Homo sapiens ADPRM Manganese-dependent ADP-ribose/CDP-alcohol diphosphatase

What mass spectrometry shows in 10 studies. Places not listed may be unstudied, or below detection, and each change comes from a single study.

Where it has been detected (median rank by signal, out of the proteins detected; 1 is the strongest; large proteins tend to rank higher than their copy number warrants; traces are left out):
* induced neurons	#2600 of 7600 (1 study)
* SK-MEL-28 cells	#6800 of 11000 (1 study)
* LS180 cells	#7300 of 11000 (1 study)

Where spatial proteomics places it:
* cytosol	SGBS adipocytes, SGBS preadipocytes

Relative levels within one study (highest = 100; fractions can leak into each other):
* MDA-MB-157 cells 100, T47D cells 98, SUM149PT cells 68, HCC38 cells 64, down to CAL-51 cells 52
* COG-LL-355h cells 100, Kasumi-9 cells 96, LC4-1 cells 95, TMD5 cells 83, down to CCRF-CEM cells 39

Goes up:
* day 8 vs day 0 of neuronal differentiation — H9 human embryonic stem cells differentiating into induced neurons by NGN2 induction — 1.6-fold (n=2)
* day 10 vs day 0 of neuronal differentiation — H9 human embryonic stem cells differentiating into induced neurons by NGN2 induction — 1.6-fold (n=2)
* day 12 vs day 0 of neuronal differentiation — H9 human embryonic stem cells differentiating into induced neurons by NGN2 induction — 1.6-fold (n=2)
* day 7 of neuronal induction vs undifferentiated iPSCs — human iPSC-derived cells carrying doxycycline-inducible NGN2, cultured feeder-free — 1.7-fold (n=3)
* day 14 of neuronal induction vs undifferentiated iPSCs — human iPSC-derived cells carrying doxycycline-inducible NGN2, cultured feeder-free — 1.9-fold (n=3)
* 10 µM TBBPS vs DMSO (8 days) — in vitro differentiated human SGBS adipocytes — 1.7-fold (n=4)
* differentiated vs undifferentiated, wild type — human SH-SY5Y neuroblastoma cells — 3.1-fold (n=3)
* differentiation for 10 days vs undifferentiated, wild type — human SH-SY5Y neuroblastoma cells — 1.8-fold (n=3)

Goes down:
* day 2 vs day 0 of neuronal differentiation — H9 human embryonic stem cells differentiating into induced neurons by NGN2 induction — 1.4-fold (n=2)

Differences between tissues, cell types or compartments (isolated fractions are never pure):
* membrane/organelle fraction vs cytosol, resting cells — Homo sapiens CD4+ T cells — 2.7-fold lower (n=3)